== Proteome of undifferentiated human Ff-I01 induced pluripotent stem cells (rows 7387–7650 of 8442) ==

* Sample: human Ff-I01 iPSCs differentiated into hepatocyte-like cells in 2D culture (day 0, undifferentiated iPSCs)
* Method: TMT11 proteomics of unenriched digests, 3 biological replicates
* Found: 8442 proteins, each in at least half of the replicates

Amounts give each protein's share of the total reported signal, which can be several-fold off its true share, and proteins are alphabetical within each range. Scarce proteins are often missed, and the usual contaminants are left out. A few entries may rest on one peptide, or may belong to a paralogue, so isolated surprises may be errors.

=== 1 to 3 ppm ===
* ACADL (Long-chain specific acyl-CoA dehydrogenase, mitochondrial)
* ACAN (Aggrecan core protein)
* ADAM19 (Disintegrin and metalloproteinase domain-containing protein 19)
* ADGRG6 (Adhesion G-protein coupled receptor G6)
* AGGF1 (Angiogenic factor with G patch and FHA domains 1)
* AMN (Protein amnionless)
* ANGEL1 (Protein angel homolog 1)
* AQP3 (Aquaporin-3)
* ARMC7 (Armadillo repeat-containing protein 7)
* ARRDC1 (Arrestin domain-containing protein 1)
* ASXL2 (Putative Polycomb group protein ASXL2)
* ATG2B (Autophagy-related protein 2 homolog B)
* AUTS2 (Autism susceptibility gene 2 protein)
* AXL (Receptor protein-tyrosine kinase)
* BLZF1 (Golgin-45)
* C10orf90 (Centrosomal protein C10orf90)
* C16orf91 (Protein CCSMST1)
* C1orf21 (Uncharacterized protein C1orf21)
* CCDC8 (Coiled-coil domain-containing protein 8)
* CD58 (Lymphocyte function-associated antigen 3)
* CENPI (Centromere protein I)
* CHCHD7 (Coiled-coil-helix-coiled-coil-helix domain-containing protein 7)
* CHPT1 (Cholinephosphotransferase 1)
* CHST10 (Carbohydrate sulfotransferase 10)
* CHST12 (Carbohydrate sulfotransferase 12)
* CKAP2L (Cytoskeleton-associated protein 2-like)
* CMTR2 (Cap-specific mRNA (nucleoside-2'-O-)-methyltransferase 2)
* COBLL1 (Cordon-bleu protein-like 1)
* COMMD3 (COMM domain-containing protein 3)
* CYREN (Cell cycle regulator of non-homologous end joining)
* DES (Desmin)
* DNAJC25 (DnaJ homolog subfamily C member 25)
* DNAJC6 (Auxilin)
* DOLPP1 (Dolichyldiphosphatase 1)
* DPY19L3 (Protein C-mannosyl-transferase DPY19L3)
* DTWD1 (tRNA-uridine aminocarboxypropyltransferase 1)
* DYNC2I1 (Cytoplasmic dynein 2 intermediate chain 1)
* EGFL7 (Epidermal growth factor-like protein 7)
* ESCO1 (N-acetyltransferase ESCO1)
* ESPN (Espin)
* EVL (Ena/VASP-like protein)
* FAAH (Fatty-acid amide hydrolase 1)
* FAM171A1 (Protein FAM171A1)
* FAM63B (Protein FAM63B)
* FAM89B (Leucine repeat adapter protein 25)
* FASTKD3 (FAST kinase domain-containing protein 3)
* FERRY3 (Ferry endosomal RAB5 effector complex subunit 3)
* FNDC1 (Fibronectin type III domain-containing protein 1)
* FRK (Tyrosine-protein kinase FRK)
* GALNT10 (Polypeptide N-acetylgalactosaminyltransferase 10)
* GCH1 (GTP cyclohydrolase 1)
* GCNT2 (N-acetyllactosaminide beta-1,6-N-acetylglucosaminyl-transferase)
* GJB1 (Gap junction beta-1 protein)
* GRIP1 (Glutamate receptor-interacting protein 1)
* H7C1Q1 (Cytosolic arginine sensor for mTORC1 subunit 1)
* HABP2 (Factor VII-activating protease)
* HDDC3 (Guanosine-3',5'-bis(diphosphate) 3'-pyrophosphohydrolase MESH1)
* HECW2 (E3 ubiquitin-protein ligase HECW2)
* HID1 (Protein HID1)
* HMGN3 (High mobility group nucleosome-binding domain-containing protein 3)
* IFRD1 (Interferon-related developmental regulator 1)
* IRAK4 (Interleukin-1 receptor-associated kinase 4)
* IRS1 (Insulin receptor substrate 1)
* JAM3 (Junctional adhesion molecule C)
* KANK4 (KN motif and ankyrin repeat domain-containing protein 4)
* KIF18B (Kinesin-like protein KIF18B)
* KRTCAP3 (Keratinocyte-associated protein 3)
* LARP1B (La-related protein 1B)
* LGI2 (Leucine-rich repeat LGI family member 2)
* LHFPL2 (LHFPL tetraspan subfamily member 2 protein)
* LIN9 (Protein lin-9 homolog)
* LIPT2 (Octanoyl-[acyl-carrier-protein]:protein N-octanoyltransferase LIPT2, mitochondrial)
* LMBRD2 (G-protein coupled receptor-associated protein LMBRD2)
* LPAR2 (Lysophosphatidic acid receptor 2)
* LYRM2 (LYR motif-containing protein 2)
* LYSMD1 (LysM and putative peptidoglycan-binding domain-containing protein 1)
* MACIR (Macrophage immunometabolism regulator)
* MAF1 (Repressor of RNA polymerase III transcription MAF1 homolog)
* MET (Hepatocyte growth factor receptor)
* MFSD3 (Major facilitator superfamily domain-containing protein 3)
* MOSPD1 (Motile sperm domain-containing protein 1)
* MRS2 (Magnesium transporter MRS2 homolog, mitochondrial)
* MSANTD3 (Myb/SANT-like DNA-binding domain-containing protein 3)
* MYADM (Myeloid-associated differentiation marker)
* N4BP2L2 (NEDD4-binding protein 2-like 2)
* NCOA3 (Nuclear receptor coactivator 3)
* NDUFAF6 (NADH dehydrogenase (ubiquinone) complex I, assembly factor 6)
* NMU (Neuromedin-U)
* NPTXR (Neuronal pentraxin receptor)
* NSMAF (Protein FAN)
* NTAN1 (Protein N-terminal asparagine amidohydrolase)
* OLFML3 (Olfactomedin-like protein 3)
* OTC (Ornithine transcarbamylase, mitochondrial)
* PDLIM3 (PDZ and LIM domain protein 3)
* PLPP6 (Polyisoprenoid diphosphate/phosphate phosphohydrolase PLPP6)
* PLXNC1 (Plexin-C1)
* PPP1R1A (Protein phosphatase 1 regulatory subunit 1A)
* PRKD3 (Serine/threonine-protein kinase D3)
* PSTPIP2 (Proline-serine-threonine phosphatase-interacting protein 2)
* PYURF (Protein preY, mitochondrial)
* RECQL4 (ATP-dependent DNA helicase Q4)
* RFXAP (Regulatory factor X-associated protein)
* RGN (Regucalcin)
* RHBDF1 (Inactive rhomboid protein 1)
* RIN1 (Ras and Rab interactor 1)
* RIPK4 (Receptor-interacting serine/threonine-protein kinase 4)
* RNF168 (E3 ubiquitin-protein ligase RNF168)
* RPS6KA4 (Ribosomal protein S6 kinase)
* SEC14L1 (SEC14-like protein 1)
* SEMA4D (Semaphorin-4D)
* SEMA6D (Semaphorin-6D)
* SEMA7A (Semaphorin-7A)
* SETD7 (Histone-lysine N-methyltransferase SETD7)
* SGMS1 (Phosphatidylcholine:ceramide cholinephosphotransferase 1)
* SH2B1 (SH2B adapter protein 1)
* SIK2 (Serine/threonine-protein kinase SIK2)
* SLAIN1 (SLAIN motif-containing protein 1)
* SLC16A3 (Monocarboxylate transporter 4)
* SLC1A4 (Neutral amino acid transporter A)
* SLC22A3 (Solute carrier family 22 member 3)
* SLC25A46 (Mitochondrial outer membrane protein SLC25A46)
* SLC45A4 (Solute carrier family 45 member 4)
* SMPD2 (Sphingomyelin phosphodiesterase 2)
* SNAPC3 (snRNA-activating protein complex subunit 3)
* SP7 (Transcription factor Sp7)
* SQOR (Sulfide:quinone oxidoreductase, mitochondrial)
* SREBF1 (Sterol regulatory element-binding protein 1)
* STARD4 (StAR-related lipid transfer protein 4)
* SYNGAP1 (Ras/Rap GTPase-activating protein SynGAP)
* SYVN1 (E3 ubiquitin-protein ligase synoviolin)
* TADA2A (Transcriptional adapter 2-alpha)
* TAF1A (TATA box-binding protein-associated factor RNA polymerase I subunit A)
* TANGO6 (Transport and Golgi organization protein 6 homolog)
* TIMP1 (Metalloproteinase inhibitor 1)
* TMC6 (Transmembrane channel-like protein 6)
* TMEM129 (E3 ubiquitin-protein ligase TM129)
* TMEM168 (Transmembrane protein 168)
* TMEM242 (Transmembrane protein 242)
* TMEM259 (Membralin)
* TPD52 (Tumor protein D52)
* TRIM37 (E3 ubiquitin-protein ligase TRIM37)
* TSPAN7 (Tetraspanin)
* UST (Uronyl 2-sulfotransferase)
* VHL (von Hippel-Lindau disease tumor suppressor)
* WBP2 (WW domain-binding protein 2)
* WDR76 (WD repeat-containing protein 76)
* WIPI1 (WD repeat domain phosphoinositide-interacting protein 1)
* XIRP2 (Xin actin-binding repeat-containing protein 2)
* YJU2B (Probable splicing factor YJU2B)
* ZBTB3 (Zinc finger and BTB domain-containing protein 3)
* ZDHHC14 (Palmitoyltransferase ZDHHC14)
* ZFP64 (Zinc finger protein 64)
* ZFPM1 (Zinc finger protein ZFPM1)
* ZFYVE27 (Protrudin)
* ZNF100 (Zinc finger protein 100)
* ZNF101 (Zinc finger protein 101)
* ZNF189 (Zinc finger protein 189)
* ZNF414 (Zinc finger protein 414)
* ZNF552 (Zinc finger protein 552)
* ZNF652 (Zinc finger protein 652)
* ZNF655 (Zinc finger protein 655)
* ZNF708 (Zinc finger protein 708)
* ZNF724 (Zinc finger protein 724)
* ZNF761 (Zinc finger protein 761)
* ZNF845 (Zinc finger protein 845)

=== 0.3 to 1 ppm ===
* ACP3 (Prostatic acid phosphatase)
* AGO3 (Protein argonaute-3)
* ANKRD27 (Ankyrin repeat domain-containing protein 27)
* ANXA9 (Annexin A9)
* APBA2 (Amyloid-beta A4 precursor protein-binding family A member 2)
* ARHGAP29 (Rho GTPase-activating protein 29)
* AVPR1A (Vasopressin V1a receptor)
* B4GAT1 (Beta-1,4-glucuronyltransferase 1)
* CASP10 (Caspase-10)
* CCKBR (Gastrin/cholecystokinin type B receptor)
* CDA (Cytidine deaminase)
* CELSR3 (Cadherin EGF LAG seven-pass G-type receptor 3)
* CHKB (Choline/ethanolamine kinase)
* CILP2 (Cartilage intermediate layer protein 2)
* CLDN7 (Claudin)
* CLK4 (Dual specificity protein kinase CLK4)
* CLN8 (Protein CLN8)
* COL2A1 (Collagen alpha-1(II) chain)
* CPE (Carboxypeptidase E)
* DEPDC5 (GATOR1 complex protein DEPDC5)
* DNLZ (DNL-type zinc finger protein)
* DPH1 (Diphthamide biosynthesis protein 1)
* DPH3 (Diphthamide biosynthesis protein 3)
* ECE2 (Endothelin-converting enzyme 2)
* ENOX2 (Ecto-NOX disulfide-thiol exchanger 2)
* ESRRG (Estrogen-related receptor gamma)
* EVI5 (Ecotropic viral integration site 5 protein homolog)
* F2RL1 (Proteinase-activated receptor 2)
* FGFBP3 (Fibroblast growth factor-binding protein 3)
* GON4L (GON-4-like protein)
* GREB1L (GREB1-like protein)
* HAPLN3 (Hyaluronan and proteoglycan link protein 1)
* HDAC5 (Histone deacetylase 5)
* HPGD (15-hydroxyprostaglandin dehydrogenase [NAD(+)])
* HTD2 (Hydroxyacyl-thioester dehydratase type 2, mitochondrial)
* IFRD2 (Interferon-related developmental regulator 2)
* ITGB1BP1 (Integrin beta-1-binding protein 1)
* KCNK6 (Potassium channel subfamily K member 6)
* KIF3C (Kinesin-like protein)
* LRAT (Lecithin retinol acyltransferase)
* MAPK6 (Mitogen-activated protein kinase 6)
* MFSD5 (Molybdate-anion transporter)
* MINDY1 (Ubiquitin carboxyl-terminal hydrolase MINDY-1)
* MYOM1 (Myomesin-1)
* NACC2 (Nucleus accumbens-associated protein 2)
* NEU3 (Sialidase-3)
* NKIRAS1 (NF-kappa-B inhibitor-interacting Ras-like protein 1)
* OGFOD2 (2-oxoglutarate and iron-dependent oxygenase domain-containing protein 2)
* OMA1 (Metalloendopeptidase OMA1, mitochondrial)
* PACS2 (Phosphofurin acidic cluster sorting protein 2)
* PACSIN1 (Protein kinase C and casein kinase substrate in neurons protein 1)
* PARD6G (Partitioning defective 6 homolog gamma)
* PHLDA3 (Pleckstrin homology-like domain family A member 3)
* PIP5K1C (Phosphatidylinositol 4-phosphate 5-kinase type-1 gamma)
* PMS2P11 (Putative postmeiotic segregation increased 2-like protein 11)
* POMGNT2 (Protein O-linked-mannose beta-1,4-N-acetylglucosaminyltransferase 2)
* POMT2 (Protein O-mannosyl-transferase 2)
* PPM1D (Protein phosphatase 1D)
* PRICKLE2 (Prickle-like protein 2)
* PTGR3 (Prostaglandin reductase 3)
* RAB20 (Ras-related protein Rab-20)
* RAD1 (Cell cycle checkpoint protein RAD1)
* REST (RE1-silencing transcription factor)
* RPS6KA5 (Ribosomal protein S6 kinase alpha-5)
* RSAD1 (Radical S-adenosyl methionine domain-containing protein 1, mitochondrial)
* SERF2 (Small EDRK-rich factor 2)
* SERGEF (Secretion-regulating guanine nucleotide exchange factor)
* SESN3 (Sestrin-3)
* SETD6 (N-lysine methyltransferase SETD6)
* SHF (Src homology 2 domain containing F)
* SIGIRR (Single Ig IL-1-related receptor)
* SLC17A5 (Sialin)
* SLC1A3 (Excitatory amino acid transporter 1)
* SLC25A26 (Mitochondrial S-adenosylmethionine carrier protein)
* SLC2A13 (Proton myo-inositol cotransporter)
* SNRNP35 (U11/U12 small nuclear ribonucleoprotein 35 kDa protein)
* SOS2 (Son of sevenless homolog 2)
* SRSF8 (Serine/arginine-rich splicing factor 8)
* ST7 (Suppressor of tumorigenicity 7 protein)
* STARD3NL (MLN64 N-terminal domain homolog)
* STK19 (Serine/threonine-protein kinase 19)
* TAF13 (Transcription initiation factor TFIID subunit 13)
* TEX2 (Testis-expressed protein 2)
* TFPI (Tissue factor pathway inhibitor)
* TMC4 (Voltage-gated chloride channel TMC4)
* TMEM260 (Protein O-mannosyl-transferase TMEM260)
* TRIM39R (Ribonuclease P protein subunit p21)
* UBOX5 (RING finger protein 37)
* VASN (Vasorin)
* WDR25 (WD repeat-containing protein 25)
* XRCC3 (DNA repair protein XRCC3)
* ZBED5 (Zinc finger BED domain-containing protein 5)
* ZNF174 (Zinc finger protein 174)
* ZNF195 (Zinc finger protein 195)
* ZNF324 (Zinc finger protein 324A)
* ZNF446 (Zinc finger protein 446)
* ZNF597 (Zinc finger protein 597)
* ZNF613 (Zinc finger protein 613)
* ZNRF1 (E3 ubiquitin-protein ligase ZNRF1)